Lysine histidine transporter 1 (LHT1) in Arabidopsis thaliana

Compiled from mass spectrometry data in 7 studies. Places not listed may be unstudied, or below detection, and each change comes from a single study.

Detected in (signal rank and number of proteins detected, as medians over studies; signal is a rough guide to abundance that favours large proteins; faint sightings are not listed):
• whole plant; no. 2900 of 4600 (1 study)

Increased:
• phosphate vs phosphate-starved, in Arabidopsis thaliana suspension cell cultures: 2.3-fold (n=4)
• phosphite vs phosphate-starved, in Arabidopsis thaliana suspension cell cultures: 3.1-fold (n=4)
• ciaf1-1 mutant vs wild type Col-0, in leaves of mature rosette of Arabidopsis thaliana: 1.4-fold (n=2)
• pNHP1 line vs wild type, in leaves of 28-day-old Arabidopsis thaliana plants: quantified only in pNHP1 (n=3)
• pNHP2 line vs wild type, in leaves of 28-day-old Arabidopsis thaliana plants: quantified only in pNHP2 (n=3)
• var1-1 mutant vs wild type, under cold stress at 12 °C, in whole Arabidopsis thaliana plants: quantified only in var1 cold (n=3)
• nitrogen starvation vs control with nitrogen, in Arabidopsis thaliana Col-0 plants: quantified only in nitrogen starvation (n=4)
• nitrogen starvation vs control with nitrogen, in atg5 knockout, in Arabidopsis thaliana plants: quantified only in atg5 N starvation (n=4)
• nitrogen starvation vs control with nitrogen, in atg7 knockout, in Arabidopsis thaliana plants: quantified only in atg7 N starvation (n=4)
• nitrogen starvation vs control with nitrogen, in atg8 nine-gene mutant, in Arabidopsis thaliana plants: quantified only in atg8 N starvation (n=4)

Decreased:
• imbibed (48 h) vs after-ripened seeds, monosomal fraction, in seeds of Arabidopsis thaliana accession Cvi-0: 6.6-fold (n=3)